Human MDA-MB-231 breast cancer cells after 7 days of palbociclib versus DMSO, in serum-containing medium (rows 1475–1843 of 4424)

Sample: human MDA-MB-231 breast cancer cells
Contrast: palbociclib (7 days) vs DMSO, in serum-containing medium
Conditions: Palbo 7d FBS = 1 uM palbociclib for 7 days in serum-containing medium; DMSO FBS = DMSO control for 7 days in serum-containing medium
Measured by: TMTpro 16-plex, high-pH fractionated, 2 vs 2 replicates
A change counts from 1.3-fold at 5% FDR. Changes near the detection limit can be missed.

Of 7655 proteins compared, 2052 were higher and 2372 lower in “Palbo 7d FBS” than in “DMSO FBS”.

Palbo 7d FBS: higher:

| gene name | fold change | replicates agreeing |
| --- | --- | --- |
| ITGB4 | 1.8× | 2/2 |
| CLCN3 | 1.7× | 2/2 |
| QSOX1 | 1.7× | 2/2 |
| SH3PXD2B | 1.7× | 2/2 |
| ATP5IF1 | 1.7× | 2/2 |
| ANO6 | 1.7× | 2/2 |
| ETHE1 | 1.7× | 2/2 |
| ERG28 | 1.7× | 2/2 |
| SLC12A4 | 1.7× | 2/2 |
| RAB4A | 1.7× | 2/2 |
| HIP1R | 1.7× | 2/2 |
| ETFDH | 1.7× | 2/2 |
| CYP2U1 | 1.7× | 2/2 |
| SEPSECS | 1.7× | 2/2 |
| HABP4 | 1.7× | 2/2 |
| CPPED1 | 1.7× | 2/2 |
| CMC1 | 1.7× | 2/2 |
| SEC14L2 | 1.7× | 2/2 |
| GFUS | 1.7× | 2/2 |
| ALDOC | 1.7× | 2/2 |
| DHCR24 | 1.7× | 2/2 |
| VAMP7 | 1.7× | 2/2 |
| GYS1 | 1.7× | 2/2 |
| ARMC9 | 1.7× | 2/2 |
| STX3 | 1.7× | 2/2 |
| HMGA2 | 1.7× | 2/2 |
| GSTM4 | 1.7× | 2/2 |
| MT-CO2 | 1.7× | 2/2 |
| TP53I3 | 1.7× | 2/2 |
| FAM177A1 | 1.7× | 2/2 |
| LETM1 | 1.7× | 2/2 |
| SSH3 | 1.7× | 2/2 |
| LAMTOR2 | 1.7× | 2/2 |
| VPS13C | 1.7× | 2/2 |
| ERLEC1 | 1.7× | 2/2 |
| ITPRIPL2 | 1.7× | 2/2 |
| PGPEP1 | 1.7× | 2/2 |
| AP2A2 | 1.7× | 2/2 |
| STX7 | 1.7× | 2/2 |
| EHD3 | 1.7× | 2/2 |
| TM7SF3 | 1.7× | 2/2 |
| CISD1 | 1.7× | 2/2 |
| CDR2L | 1.7× | 2/2 |
| CLCN7 | 1.7× | 2/2 |
| TSPAN6 | 1.7× | 2/2 |
| TRAF3 | 1.7× | 2/2 |
| AP2A1 | 1.7× | 2/2 |
| BLVRB | 1.7× | 2/2 |
| CAMK2G | 1.7× | 2/2 |
| CHST3 | 1.7× | 2/2 |
| AIFM1 | 1.7× | 2/2 |
| MAGED2 | 1.7× | 2/2 |
| TUBB6 | 1.7× | 2/2 |
| WARS1 | 1.7× | 2/2 |
| TSPAN15 | 1.7× | 2/2 |
| EPHX1 | 1.7× | 2/2 |
| CLTB | 1.7× | 2/2 |
| DPP3 | 1.7× | 2/2 |
| NME3 | 1.7× | 2/2 |
| TMOD2 | 1.7× | 2/2 |
| HACD3 | 1.7× | 2/2 |
| NT5E | 1.7× | 2/2 |
| OSTM1 | 1.7× | 2/2 |
| STBD1 | 1.7× | 2/2 |
| PLOD1 | 1.7× | 2/2 |
| RRAGC | 1.7× | 2/2 |
| FBXL2 | 1.7× | 2/2 |
| FAM210A | 1.7× | 2/2 |
| RETREG3 | 1.7× | 2/2 |
| SLC12A6 | 1.7× | 2/2 |
| LGALS1 | 1.7× | 2/2 |
| LGR4 | 1.7× | 2/2 |
| RAB29 | 1.7× | 2/2 |
| STX11 | 1.7× | 2/2 |
| COMT | 1.7× | 2/2 |
| SEZ6L2 | 1.7× | 2/2 |
| ECI2 | 1.7× | 2/2 |
| PLBD2 | 1.7× | 2/2 |
| LRP5 | 1.7× | 2/2 |
| GNAS | 1.7× | 2/2 |
| GNS | 1.7× | 2/2 |
| ANTXR1 | 1.7× | 2/2 |
| CTDSPL | 1.7× | 2/2 |
| FKBP14 | 1.7× | 2/2 |
| PLA2G15 | 1.7× | 2/2 |
| AMPD2 | 1.7× | 2/2 |
| HSPB1 | 1.7× | 2/2 |
| MOGS | 1.7× | 2/2 |
| NRP1 | 1.7× | 2/2 |
| PDP1 | 1.7× | 2/2 |
| RCBTB2 | 1.7× | 2/2 |
| LIMS2 | 1.7× | 2/2 |
| DPP8 | 1.7× | 2/2 |
| TCAF2 | 1.7× | 2/2 |
| CDC42BPB | 1.7× | 2/2 |
| DHRS4 | 1.7× | 2/2 |
| CCNYL1 | 1.7× | 2/2 |
| COL4A1 | 1.7× | 2/2 |
| PSTPIP2 | 1.7× | 2/2 |
| XPNPEP1 | 1.7× | 2/2 |
| NUBPL | 1.7× | 2/2 |
| ARHGEF6 | 1.7× | 2/2 |
| ECE1 | 1.7× | 2/2 |
| CD22 | 1.7× | 2/2 |
| GDAP1 | 1.7× | 2/2 |
| PGM3 | 1.7× | 2/2 |
| GBP2 | 1.7× | 2/2 |
| LOXL2 | 1.7× | 2/2 |
| SEPTIN8 | 1.7× | 2/2 |
| VPS18 | 1.7× | 2/2 |
| LIMCH1 | 1.7× | 2/2 |
| SUCLG2 | 1.7× | 2/2 |
| HTT | 1.7× | 2/2 |
| FAM174A | 1.7× | 2/2 |
| COX5B | 1.7× | 2/2 |
| ACADVL | 1.7× | 2/2 |
| RP2 | 1.7× | 2/2 |
| PTPRK | 1.7× | 2/2 |
| ALDH4A1 | 1.7× | 2/2 |
| PACS2 | 1.7× | 2/2 |
| MGLL | 1.7× | 2/2 |
| PCBD1 | 1.7× | 2/2 |
| GNG12 | 1.7× | 2/2 |
| S100A6 | 1.7× | 2/2 |
| TBC1D2 | 1.7× | 2/2 |
| GPSM1 | 1.7× | 2/2 |
| MYO6 | 1.7× | 2/2 |
| PFKL | 1.7× | 2/2 |
| MYH14 | 1.7× | 2/2 |
| ANKRD1 | 1.7× | 2/2 |
| OAS1 | 1.7× | 2/2 |
| BCL2L13 | 1.7× | 2/2 |
| IGFBP4 | 1.7× | 2/2 |
| ATP11A | 1.7× | 2/2 |
| ACTR1A | 1.7× | 2/2 |
| GLUD1 | 1.7× | 2/2 |
| EFEMP1 | 1.7× | 2/2 |
| TNS3 | 1.7× | 2/2 |
| TMEM205 | 1.7× | 2/2 |
| TXNIP | 1.7× | 2/2 |
| S100A3 | 1.7× | 2/2 |
| RHOC | 1.7× | 2/2 |
| LDLRAP1 | 1.7× | 2/2 |
| CCDC90B | 1.7× | 2/2 |
| HS1BP3 | 1.7× | 2/2 |
| SLC25A24 | 1.7× | 2/2 |
| PTPN1 | 1.7× | 2/2 |
| MRPS11 | 1.7× | 2/2 |
| ERBB2 | 1.7× | 2/2 |
| GMIP | 1.7× | 2/2 |
| AP2S1 | 1.7× | 2/2 |
| MBLAC2 | 1.7× | 2/2 |
| FERRY3 | 1.7× | 2/2 |
| KAT2B | 1.7× | 2/2 |
| CFL2 | 1.7× | 2/2 |
| TMEM106B | 1.7× | 2/2 |
| MCU | 1.7× | 2/2 |
| STIM1 | 1.7× | 2/2 |
| DVL1P1 | 1.7× | 2/2 |
| SEC24D | 1.7× | 2/2 |
| ACAD8 | 1.7× | 2/2 |
| MICAL1 | 1.7× | 2/2 |
| APOL3 | 1.7× | 2/2 |
| USO1 | 1.6× | 2/2 |
| PRR14L | 1.6× | 2/2 |
| ITPK1 | 1.6× | 2/2 |
| CCN2 | 1.6× | 2/2 |
| LAMTOR1 | 1.6× | 2/2 |
| TEP1 | 1.6× | 2/2 |
| CAPG | 1.6× | 2/2 |
| ATP1A3 | 1.6× | 2/2 |
| B4GAT1 | 1.6× | 2/2 |
| SERPINE1 | 1.6× | 2/2 |
| PDIA4 | 1.6× | 2/2 |
| ITGA1 | 1.6× | 2/2 |
| SERPINH1 | 1.6× | 2/2 |
| PLEKHA7 | 1.6× | 2/2 |
| ACADS | 1.6× | 2/2 |
| SCD5 | 1.6× | 2/2 |
| APOBEC3F | 1.6× | 2/2 |
| MAP2K2 | 1.6× | 2/2 |
| SCRN1 | 1.6× | 2/2 |
| CYP4V2 | 1.6× | 2/2 |
| SEC23A | 1.6× | 2/2 |

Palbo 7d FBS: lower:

| symbol | fold change | replicates agreeing |
| --- | --- | --- |
| GK | 2× | 2/2 |
| MCM2 | 2× | 2/2 |
| ZNF444 | 2× | 2/2 |
| PNN | 2× | 2/2 |
| SMARCE1 | 2× | 2/2 |
| SNIP1 | 2× | 2/2 |
| HNRNPK | 2× | 2/2 |
| PHC2 | 2× | 2/2 |
| DDX39A | 2× | 2/2 |
| DR1 | 2× | 2/2 |
| PFAS | 2× | 2/2 |
| UIMC1 | 2× | 2/2 |
| TOP3A | 2× | 2/2 |
| SFSWAP | 2× | 2/2 |
| EXOSC5 | 2× | 2/2 |
| PHLDA1 | 2× | 2/2 |
| RPS7 | 2× | 2/2 |
| PSME3IP1 | 2× | 2/2 |
| YJU2 | 2× | 2/2 |
| CGAS | 2× | 2/2 |
| IMP3 | 2× | 2/2 |
| CSRP2 | 2× | 2/2 |
| C11orf98 | 2× | 2/2 |
| PDCD2L | 2× | 2/2 |
| C9orf40 | 2× | 2/2 |
| NLE1 | 2× | 2/2 |
| RPUSD2 | 2× | 2/2 |
| RPA3 | 2× | 2/2 |
| SREK1IP1 | 2× | 2/2 |
| ZBTB11 | 2× | 2/2 |
| DNAJA1 | 2× | 2/2 |
| EDF1 | 2× | 2/2 |
| DDX46 | 2× | 2/2 |
| SRSF1 | 2× | 2/2 |
| HSPBP1 | 2× | 2/2 |
| ZC3H4 | 2× | 2/2 |
| RAVER1 | 2× | 2/2 |
| UBE2E3 | 2× | 2/2 |
| ZC3H14 | 2× | 2/2 |
| CSE1L | 2× | 2/2 |
| MED28 | 2× | 2/2 |
| PRR11 | 2× | 2/2 |
| CENPN | 1.9× | 2/2 |
| TRMT6 | 1.9× | 2/2 |
| CDC123 | 1.9× | 2/2 |
| ASF1A | 1.9× | 2/2 |
| PHF5A | 1.9× | 2/2 |
| SRSF2 | 1.9× | 2/2 |
| IRF7 | 1.9× | 2/2 |
| CIR1 | 1.9× | 2/2 |
| ADNP2 | 1.9× | 2/2 |
| POLR2A | 1.9× | 2/2 |
| TRIM28 | 1.9× | 2/2 |
| SAFB | 1.9× | 2/2 |
| NELFCD | 1.9× | 2/2 |
| SMAD4 | 1.9× | 2/2 |
| HJURP | 1.9× | 2/2 |
| PUS7 | 1.9× | 2/2 |
| MTREX | 1.9× | 2/2 |
| SON | 1.9× | 2/2 |
| MORC2 | 1.9× | 2/2 |
| DCP1A | 1.9× | 2/2 |
| MAT2A | 1.9× | 2/2 |
| SP4 | 1.9× | 2/2 |
| PDE1C | 1.9× | 2/2 |
| ZNF511 | 1.9× | 2/2 |
| NPM3 | 1.9× | 2/2 |
| XRCC5 | 1.9× | 2/2 |
| RPRD1B | 1.9× | 2/2 |
| Q9UF83 | 1.9× | 2/2 |
| DDX54 | 1.9× | 2/2 |
| SF3B5 | 1.9× | 2/2 |
| ZNF813 | 1.9× | 2/2 |
| IRF2BP1 | 1.9× | 2/2 |
| NUP43 | 1.9× | 2/2 |
| PTPN2 | 1.9× | 2/2 |
| CCNL2 | 1.9× | 2/2 |
| RBM34 | 1.9× | 2/2 |
| BRD8 | 1.9× | 2/2 |
| SURF6 | 1.9× | 2/2 |
| ZFR | 1.9× | 2/2 |
| SMAP | 1.9× | 2/2 |
| CTNNBL1 | 1.9× | 2/2 |
| TYW3 | 1.9× | 2/2 |
| FBXO28 | 1.9× | 2/2 |
| SF3B6 | 1.9× | 2/2 |
| BRD3 | 1.9× | 2/2 |
| POLR3C | 1.9× | 2/2 |
| PRP4K | 1.9× | 2/2 |
| PPP4R2 | 1.9× | 2/2 |
| PIN4 | 1.9× | 2/2 |
| CBFB | 1.9× | 2/2 |
| SBNO1 | 1.9× | 2/2 |
| CIZ1 | 1.9× | 2/2 |
| RSRC2 | 1.9× | 2/2 |
| SF3B4 | 1.9× | 2/2 |
| CDT1 | 1.9× | 2/2 |
| RRP8 | 1.9× | 2/2 |
| TAF8 | 1.9× | 2/2 |
| SF3B2 | 1.9× | 2/2 |
| MAFF | 1.9× | 2/2 |
| SERBP1 | 1.9× | 2/2 |
| KMT2A | 1.9× | 2/2 |
| RNF114 | 1.9× | 2/2 |
| S100A2 | 1.9× | 2/2 |
| TIMM8B | 1.9× | 2/2 |
| CTCF | 1.9× | 2/2 |
| PAF1 | 1.9× | 2/2 |
| SMARCAD1 | 1.9× | 2/2 |
| TRIM65 | 1.9× | 2/2 |
| BRD9 | 1.9× | 2/2 |
| PBRM1 | 1.9× | 2/2 |
| WRAP53 | 1.9× | 2/2 |
| PDS5B | 1.9× | 2/2 |
| SRBD1 | 1.9× | 2/2 |
| G3BP1 | 1.9× | 2/2 |
| PHF10 | 1.9× | 2/2 |
| NSRP1 | 1.9× | 2/2 |
| COIL | 1.9× | 2/2 |
| IVNS1ABP | 1.9× | 2/2 |
| SMARCA4 | 1.9× | 2/2 |
| CHD8 | 1.9× | 2/2 |
| AAR2 | 1.9× | 2/2 |
| ZKSCAN8 | 1.9× | 2/2 |
| ERAL1 | 1.9× | 2/2 |
| MAPK8 | 1.9× | 2/2 |
| NOL8 | 1.9× | 2/2 |
| SUB1 | 1.9× | 2/2 |
| NVL | 1.9× | 2/2 |
| PDLIM3 | 1.9× | 2/2 |
| ZNF276 | 1.9× | 2/2 |
| ZNF207 | 1.9× | 2/2 |
| NME7 | 1.9× | 2/2 |
| KHDC4 | 1.9× | 2/2 |
| CTC1 | 1.9× | 2/2 |
| ANAPC7 | 1.9× | 2/2 |
| GCFC2 | 1.9× | 2/2 |
| RAD51C | 1.9× | 2/2 |
| EP300 | 1.9× | 2/2 |
| RNF20 | 1.9× | 2/2 |
| DPY30 | 1.9× | 2/2 |
| FIRRM | 1.9× | 2/2 |
| TRMT2A | 1.9× | 2/2 |
| USP16 | 1.9× | 2/2 |
| MACROD1 | 1.9× | 2/2 |
| XAB2 | 1.9× | 2/2 |
| CENPC | 1.9× | 2/2 |
| CBX5 | 1.9× | 2/2 |
| WBP11 | 1.9× | 2/2 |
| RBBP5 | 1.9× | 2/2 |
| PPIL4 | 1.9× | 2/2 |
| RPS19 | 1.9× | 2/2 |
| DHX38 | 1.9× | 2/2 |
| U2AF1 | 1.9× | 2/2 |
| MATR3 | 1.9× | 2/2 |
| TPR | 1.9× | 2/2 |
| POLR2L | 1.9× | 2/2 |
| POLR2D | 1.9× | 2/2 |
| HEATR1 | 1.9× | 2/2 |
| MEPCE | 1.9× | 2/2 |
| TAF1B | 1.9× | 2/2 |
| HNRNPR | 1.9× | 2/2 |
| NACA | 1.9× | 2/2 |
| SLF2 | 1.9× | 2/2 |
| ZNF131 | 1.9× | 2/2 |
| CENPB | 1.9× | 2/2 |
| HNRNPA0 | 1.9× | 2/2 |
| CCNL1 | 1.9× | 2/2 |
| HSPA4L | 1.9× | 2/2 |
| PNKP | 1.9× | 2/2 |
| SART1 | 1.9× | 2/2 |
| ATF7 | 1.9× | 2/2 |
| BRD2 | 1.9× | 2/2 |
| YTHDF2 | 1.9× | 2/2 |
| NHSL1 | 1.9× | 2/2 |
| CFDP1 | 1.9× | 2/2 |
| ABCF1 | 1.9× | 2/2 |
| GTF3C1 | 1.9× | 2/2 |
| GPN3 | 1.9× | 2/2 |
| NSA2 | 1.9× | 2/2 |
| RPS10 | 1.9× | 2/2 |
| RBM12 | 1.9× | 2/2 |
| NCBP1 | 1.9× | 2/2 |
| SNRPE | 1.9× | 2/2 |
| RFPL4AL1 | 1.9× | 2/2 |